== Proteome of primary human monocyte-derived tumor-associated macrophages [1-217 of 2609] ==

Monocytes from healthy blood donors were differentiated into macrophages in culture and then polarized toward a tumor-associated macrophage (TAM) phenotype. These cells were the untreated TAM reference in a study of whether oleamide, an endogenous fatty acid amide, alters TAM polarization. Whole-cell lysates were measured by label-free mass spectrometry.

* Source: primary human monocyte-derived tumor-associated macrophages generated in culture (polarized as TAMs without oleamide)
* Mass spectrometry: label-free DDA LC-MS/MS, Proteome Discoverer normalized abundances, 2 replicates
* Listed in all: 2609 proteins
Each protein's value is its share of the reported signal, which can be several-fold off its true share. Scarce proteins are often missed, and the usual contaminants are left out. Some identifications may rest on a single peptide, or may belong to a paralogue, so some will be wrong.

1. ACTB (Actin, cytoplasmic 1) [P60709] [7.2%]
2. PKM (Pyruvate kinase PKM) [P14618] [2.4%]
3. GAPDH (Glyceraldehyde-3-phosphate dehydrogenase) [P04406] [2.2%]
4. ANXA2 (Annexin A2) [P07355] [1.9%]
5. F13A1 (Coagulation factor XIII A chain) [P00488] [1.7%]
6. ENO1 (Alpha-enolase) [P06733] [1.6%]
7. LCP1 (Plastin-2) [P13796] [1.6%]
8. CTSB (Cathepsin B) [P07858] [1.4%]
9. ALOX15 (Polyunsaturated fatty acid lipoxygenase ALOX15) [P16050] [1.3%]
10. EEF1A1 (Elongation factor 1-alpha 1) [P68104] [1.3%]
11. TGM2 (Protein-glutamine gamma-glutamyltransferase 2) [P21980] [1.2%]
12. CFL1 (Cofilin-1) [P23528] [1.1%]
13. IDH1 (Isocitrate dehydrogenase [NADP] cytoplasmic) [O75874] [0.99%]
14. TUBA1A (Tubulin alpha-1A chain) [Q71U36] [0.95%]
15. PFN1 (Profilin-1) [P07737] [0.84%]
16. MSN (Moesin) [P26038] [0.83%]
17. VIM (Vimentin) [P08670] [0.83%]
18. MYH9 (Myosin-9) [P35579] [0.83%]
19. ANXA5 (Annexin A5) [P08758] [0.8%]
20. HSP90AA1 (Heat shock protein HSP 90-alpha) [P07900] [0.8%]
21. CALR (Calreticulin) [P27797] [0.78%]
22. TUBB (Tubulin beta chain) [P07437] [0.76%]
23. HSPA8 (Heat shock cognate 71 kDa protein) [P11142] [0.76%]
24. ALDOA (Fructose-bisphosphate aldolase A) [P04075] [0.71%]
25. FLNA (Filamin-A) [P21333] [0.7%]
26. CLTC (Clathrin heavy chain 1) [Q00610] [0.67%]
27. ANXA1 (Annexin A1) [P04083] [0.67%]
28. CTSD (Cathepsin D) [P07339] [0.63%]
29. G6PD (Glucose-6-phosphate 1-dehydrogenase) [P11413] [0.59%]
30. IQGAP1 (Ras GTPase-activating-like protein IQGAP1) [P46940] [0.58%]
31. PGK1 (Phosphoglycerate kinase 1) [P00558] [0.58%]
32. PPIA (Peptidyl-prolyl cis-trans isomerase A) [P62937] [0.57%]
33. PRDX1 (Peroxiredoxin-1) [Q06830] [0.57%]
34. HSPA5 (Endoplasmic reticulum chaperone BiP) [P11021] [0.56%]
35. P4HB (Protein disulfide-isomerase) [P07237] [0.56%]
36. EEF2 (Elongation factor 2) [P13639] [0.54%]
37. TLN1 (Talin-1) [Q9Y490] [0.53%]
38. ATP5F1B (ATP synthase F(1) complex subunit beta, mitochondrial) [P06576] [0.53%]
39. HSP90B1 (Endoplasmin) [P14625] [0.53%]
40. PDIA3 (Protein disulfide-isomerase A3) [P30101] [0.46%]
41. ARHGDIB (Rho GDP-dissociation inhibitor 2) [P52566] [0.44%]
42. TUBB4B (Tubulin beta-4B chain) [P68371] [0.43%]
43. MRC1 (Macrophage mannose receptor 1) [P22897] [0.42%]
44. PLEC (Plectin) [Q15149] [0.42%]
45. LDHA (L-lactate dehydrogenase A chain) [P00338] [0.41%]
46. PGD (6-phosphogluconate dehydrogenase, decarboxylating) [P52209] [0.39%]
47. CAPG (Macrophage-capping protein) [P40121] [0.38%]
48. ARF1 (ADP-ribosylation factor 1) [P84077] [0.37%]
49. CAP1 (Adenylyl cyclase-associated protein 1) [Q01518] [0.35%]
50. CNDP2 (Cytosolic non-specific dipeptidase) [Q96KP4] [0.34%]
51. HSP90AB1 (Heat shock protein HSP 90-beta) [P08238] [0.34%]
52. ATP6V1A (V-type proton ATPase catalytic subunit A) [P38606] [0.34%]
53. CORO7 (Coronin-7) [P57737] [0.33%]
54. WARS1 (Tryptophan--tRNA ligase, cytoplasmic) [P23381] [0.33%]
55. YWHAZ (14-3-3 protein zeta/delta) [P63104] [0.32%]
56. HADHA (Trifunctional enzyme subunit alpha, mitochondrial) [P40939] [0.32%]
57. ATP5F1A (ATP synthase F(1) complex subunit alpha, mitochondrial) [P25705] [0.32%]
58. AHCY (Adenosylhomocysteinase) [P23526] [0.31%]
59. MDH1 (Malate dehydrogenase, cytoplasmic) [P40925] [0.3%]
60. STAT1 (Signal transducer and activator of transcription 1-alpha/beta) [P42224] [0.3%]
61. ATP6V1C1 (V-type proton ATPase subunit C 1) [P21283] [0.29%]
62. GSN (Gelsolin) [P06396] [0.29%]
63. FERMT3 (Fermitin family homolog 3) [Q86UX7] [0.28%]
64. EIF4A1 (Eukaryotic initiation factor 4A-I) [P60842] [0.28%]
65. AHNAK (Neuroblast differentiation-associated protein AHNAK) [Q09666] [0.27%]
66. ITGB2 (Integrin beta-2) [P05107] [0.27%]
67. ACTR3 (Actin-related protein 3) [P61158] [0.27%]
68. CTSC (Dipeptidyl peptidase 1) [P53634] [0.27%]
69. VCP (Transitional endoplasmic reticulum ATPase) [P55072] [0.26%]
70. GDI2 (Rab GDP dissociation inhibitor beta) [P50395] [0.25%]
71. MVP (Major vault protein) [Q14764] [0.25%]
72. ACTR2 (Actin-related protein 2) [P61160] [0.24%]
73. S100A11 (Protein S100-A11) [P31949] [0.24%]
74. GPI (Glucose-6-phosphate isomerase) [P06744] [0.24%]
75. ANXA4 (Annexin A4) [P09525] [0.23%]
76. FABP4 (Fatty acid-binding protein, adipocyte) [P15090] [0.23%]
77. CSTB (Cystatin-B) [P04080] [0.23%]
78. RNH1 (Ribonuclease inhibitor) [P13489] [0.22%]
79. RPN1 (Dolichyl-diphosphooligosaccharide--protein glycosyltransferase subunit 1) [P04843] [0.22%]
80. TYMP (Thymidine phosphorylase) [P19971] [0.22%]
81. NAMPT (Nicotinamide phosphoribosyltransferase) [P43490] [0.21%]
82. ANXA6 (Annexin A6) [P08133] [0.21%]
83. HK3 (Hexokinase-3) [P52790] [0.21%]
84. WDR1 (WD repeat-containing protein 1) [O75083] [0.21%]
85. CLIC1 (Chloride intracellular channel protein 1) [O00299] [0.21%]
86. TPI1 (Triosephosphate isomerase) [P60174] [0.21%]
87. ATP6V1B2 (V-type proton ATPase subunit B, brain isoform) [P21281] [0.2%]
88. RAB1A (Ras-related protein Rab-1A) [P62820] [0.2%]
89. HSPD1 (60 kDa heat shock protein, mitochondrial) [P10809] [0.2%]
90. PDIA6 (Protein disulfide-isomerase A6) [Q15084] [0.19%]
91. DYNC1H1 (Cytoplasmic dynein 1 heavy chain 1) [Q14204] [0.19%]
92. PCLO (Protein piccolo) [Q9Y6V0] [0.19%]
93. SLC25A5 (ADP/ATP translocase 2) [P05141] [0.19%]
94. PPIB (Peptidyl-prolyl cis-trans isomerase B) [P23284] [0.19%]
95. TALDO1 (Transaldolase) [P37837] [0.18%]
96. AP2A2 (AP-2 complex subunit alpha-2) [O94973] [0.18%]
97. GSTP1 (Glutathione S-transferase P) [P09211] [0.18%]
98. GLO1 (Lactoylglutathione lyase) [Q04760] [0.18%]
99. ITGAX (Integrin alpha-X) [P20702] [0.17%]
100. FBP1 (Fructose-1,6-bisphosphatase 1) [P09467] [0.17%]
101. GNAI2 (Guanine nucleotide-binding protein G(i) subunit alpha-2) [P04899] [0.17%]
102. CANX (Calnexin) [P27824] [0.17%]
103. BLVRB (Flavin reductase (NADPH)) [P30043] [0.17%]
104. FABP5 (Fatty acid-binding protein 5) [Q01469] [0.17%]
105. PGAM1 (Phosphoglycerate mutase 1) [P18669] [0.17%]
106. ARPC2 (Actin-related protein 2/3 complex subunit 2) [O15144] [0.17%]
107. SAMHD1 (Deoxynucleoside triphosphate triphosphohydrolase SAMHD1) [Q9Y3Z3] [0.17%]
108. VAT1 (Synaptic vesicle membrane protein VAT-1 homolog) [Q99536] [0.16%]
109. TXNRD1 (Thioredoxin reductase 1, cytoplasmic) [Q16881] [0.16%]
110. TUBA1C (Tubulin alpha-1C chain) [Q9BQE3] [0.16%]
111. CTSZ (Cathepsin Z) [Q9UBR2] [0.16%]
112. TXN (Thioredoxin) [P10599] [0.16%]
113. TMSB4X (Thymosin beta-4) [P62328] [0.16%]
114. PDIA4 (Protein disulfide-isomerase A4) [P13667] [0.16%]
115. ANPEP (Aminopeptidase N) [P15144] [0.16%]
116. ACADVL (Very long-chain specific acyl-CoA dehydrogenase, mitochondrial) [P49748] [0.16%]
117. HNRNPK (Heterogeneous nuclear ribonucleoprotein K) [P61978] [0.16%]
118. HSPH1 (Heat shock protein 105 kDa) [Q92598] [0.15%]
119. AKR1A1 (Aldo-keto reductase family 1 member A1) [P14550] [0.15%]
120. LAP3 (Cytosol aminopeptidase) [P28838] [0.15%]
121. RPS27A (Ubiquitin-ribosomal protein eS31 fusion protein) [P62979] [0.15%]
122. UGP2 (UTP--glucose-1-phosphate uridylyltransferase) [Q16851] [0.15%]
123. COTL1 (Coactosin-like protein) [Q14019] [0.15%]
124. HSPA9 (Stress-70 protein, mitochondrial) [P38646] [0.15%]
125. RAB7A (Ras-related protein Rab-7a) [P51149] [0.15%]
126. SERPINB1 (Leukocyte elastase inhibitor) [P30740] [0.15%]
127. ACTN1 (Alpha-actinin-1) [P12814] [0.15%]
128. UBA1 (Ubiquitin-like modifier-activating enzyme 1) [P22314] [0.14%]
129. RPN2 (Dolichyl-diphosphooligosaccharide--protein glycosyltransferase subunit 2) [P04844] [0.14%]
130. ATP2A2 (Sarcoplasmic/endoplasmic reticulum calcium ATPase 2) [P16615] [0.14%]
131. AP1B1 (AP-1 complex subunit beta-1) [Q10567] [0.14%]
132. GANAB (Neutral alpha-glucosidase AB) [Q14697] [0.14%]
133. YWHAB (14-3-3 protein beta/alpha) [P31946] [0.14%]
134. RAP1B (Ras-related protein Rap-1b) [P61224] [0.13%]
135. HLA-DRA (HLA class II histocompatibility antigen, DR alpha chain) [P01903] [0.13%]
136. LDHB (L-lactate dehydrogenase B chain) [P07195] [0.13%]
137. CD163 (Scavenger receptor cysteine-rich type 1 protein M130) [Q86VB7] [0.13%]
138. LGMN (Legumain) [Q99538] [0.13%]
139. HSPA1B (Heat shock 70 kDa protein 1B) [P0DMV9] [0.13%]
140. ITGAM (Integrin alpha-M) [P11215] [0.13%]
141. PTPRC (Receptor-type tyrosine-protein phosphatase C) [P08575] [0.13%]
142. NCEH1 (Neutral cholesterol ester hydrolase 1) [Q6PIU2] [0.13%]
143. PDXK (Pyridoxal kinase) [O00764] [0.13%]
144. ACO2 (Aconitate hydratase, mitochondrial) [Q99798] [0.12%]
145. HADHB (Trifunctional enzyme subunit beta, mitochondrial) [P55084] [0.12%]
146. LMNA (Prelamin-A/C) [P02545] [0.12%]
147. CCT7 (T-complex protein 1 subunit eta) [Q99832] [0.12%]
148. H1-4 (Histone H1.4) [P10412] [0.12%]
149. LMAN2 (Vesicular integral-membrane protein VIP36) [Q12907] [0.12%]
150. CCT2 (T-complex protein 1 subunit beta) [P78371] [0.12%]
151. RPS3 (Small ribosomal subunit protein uS3) [P23396] [0.12%]
152. CCT5 (T-complex protein 1 subunit epsilon) [P48643] [0.12%]
153. ARPC4 (Actin-related protein 2/3 complex subunit 4) [P59998] [0.12%]
154. RHOA (Transforming protein RhoA) [P61586] [0.12%]
155. LGALS1 (Galectin-1) [P09382] [0.12%]
156. HDLBP (Vigilin) [Q00341] [0.11%]
157. ACAA2 (3-ketoacyl-CoA thiolase, mitochondrial) [P42765] [0.11%]
158. RPS7 (Small ribosomal subunit protein eS7) [P62081] [0.11%]
159. ACTG1 (Actin, cytoplasmic 2) [P63261] [0.11%]
160. HNRNPA1 (Heterogeneous nuclear ribonucleoprotein A1) [P09651] [0.11%]
161. RPLP0 (Large ribosomal subunit protein uL10) [P05388] [0.11%]
162. RACK1 (Small ribosomal subunit protein RACK1) [P63244] [0.11%]
163. GPNMB (Transmembrane glycoprotein NMB) [Q14956] [0.11%]
164. EEF1G (Elongation factor 1-gamma) [P26641] [0.11%]
165. ARPC1B (Actin-related protein 2/3 complex subunit 1B) [O15143] [0.11%]
166. TKT (Transketolase) [P29401] [0.11%]
167. CORO1A (Coronin-1A) [P31146] [0.11%]
168. PCBP1 (Poly(rC)-binding protein 1) [Q15365] [0.11%]
169. SND1 (Staphylococcal nuclease domain-containing protein 1) [Q7KZF4] [0.11%]
170. PFKP (ATP-dependent 6-phosphofructokinase, platelet type) [Q01813] [0.11%]
171. PRDX6 (Peroxiredoxin-6) [P30041] [0.11%]
172. HNRNPU (Heterogeneous nuclear ribonucleoprotein U) [Q00839] [0.1%]
173. PLEK (Pleckstrin) [P08567] [0.1%]
174. HSD17B4 (Peroxisomal multifunctional enzyme type 2) [P51659] [0.1%]
175. GALM (Galactose mutarotase) [Q96C23] [0.1%]
176. RPSA (Small ribosomal subunit protein uS2) [P08865] [0.1%]
177. HNRNPA2B1 (Heterogeneous nuclear ribonucleoproteins A2/B1) [P22626] [0.1%]
178. CDC42 (Cell division control protein 42 homolog) [P60953] [0.1%]
179. VDAC1 (Non-selective voltage-gated ion channel VDAC1) [P21796] [0.1%]
180. GSTO1 (Glutathione S-transferase omega-1) [P78417] [0.1%]
181. ARHGDIA (Rho GDP-dissociation inhibitor 1) [P52565] [0.1%]
182. RBBP4 (Histone-binding protein RBBP4) [Q09028] [0.098%]
183. PTPN6 (Tyrosine-protein phosphatase non-receptor type 6) [P29350] [0.097%]
184. CORO1B (Coronin-1B) [Q9BR76] [0.097%]
185. ACADM (Medium-chain specific acyl-CoA dehydrogenase, mitochondrial) [P11310] [0.096%]
186. RAB10 (Ras-related protein Rab-10) [P61026] [0.096%]
187. RPS2 (Small ribosomal subunit protein uS5) [P15880] [0.096%]
188. IRF7 (Interferon regulatory factor 7) [Q92985] [0.096%]
189. HIVEP2 (Transcription factor HIVEP2) [P31629] [0.093%]
190. MTHFD1 (C-1-tetrahydrofolate synthase, cytoplasmic) [P11586] [0.093%]
191. PSME2 (Proteasome activator complex subunit 2) [Q9UL46] [0.092%]
192. RAB5C (Ras-related protein Rab-5C) [P51148] [0.092%]
193. ME2 (NAD-dependent malic enzyme, mitochondrial) [P23368] [0.092%]
194. CAPZA1 (F-actin-capping protein subunit alpha-1) [P52907] [0.091%]
195. IDH2 (Isocitrate dehydrogenase [NADP], mitochondrial) [P48735] [0.091%]
196. FLNB (Filamin-B) [O75369] [0.091%]
197. CAPZB (F-actin-capping protein subunit beta) [P47756] [0.09%]
198. YWHAE (14-3-3 protein epsilon) [P62258] [0.09%]
199. RPS4X (Small ribosomal subunit protein eS4, X isoform) [P62701] [0.089%]
200. MDH2 (Malate dehydrogenase, mitochondrial) [P40926] [0.089%]
201. NPC2 (NPC intracellular cholesterol transporter 2) [P61916] [0.088%]
202. DDOST (Dolichyl-diphosphooligosaccharide--protein glycosyltransferase 48 kDa subunit) [P39656] [0.088%]
203. HEXB (Beta-hexosaminidase subunit beta) [P07686] [0.087%]
204. MESP1 (Mesoderm posterior protein 1) [Q9BRJ9] [0.087%]
205. EIF2S1 (Eukaryotic translation initiation factor 2 subunit 1) [P05198] [0.085%]
206. SH3BGRL3 (SH3 domain-binding glutamic acid-rich-like protein 3) [Q9H299] [0.083%]
207. PLIN3 (Perilipin-3) [O60664] [0.082%]
208. ANXA11 (Annexin A11) [P50995] [0.082%]
209. CCT3 (T-complex protein 1 subunit gamma) [P49368] [0.081%]
210. MYOF (Myoferlin) [Q9NZM1] [0.08%]
211. HLA-DRB1 (HLA class II histocompatibility antigen, DRB1 beta chain) [P01911] [0.079%]
212. PRKACA (cAMP-dependent protein kinase catalytic subunit alpha) [P17612] [0.079%]
213. TCP1 (T-complex protein 1 subunit alpha) [P17987] [0.079%]
214. VCL (Vinculin) [P18206] [0.078%]
215. LYN (Tyrosine-protein kinase Lyn) [P07948] [0.078%]
216. HLA-B (HLA class I histocompatibility antigen, B alpha chain) [P01889] [0.078%]
217. EIF5A (Eukaryotic translation initiation factor 5A-1) [P63241] [0.078%]

Besides abundant cytoskeletal and glycolytic proteins, the top of the list carries markers of alternatively activated (M2-like) macrophages: coagulation factor XIII A chain, the lipoxygenase ALOX15, transglutaminase 2 and the mannose receptor MRC1. ALOX15 and MRC1 are classically induced by IL-4/IL-13 signalling, which fits a tumor-associated, immunosuppressive polarization state.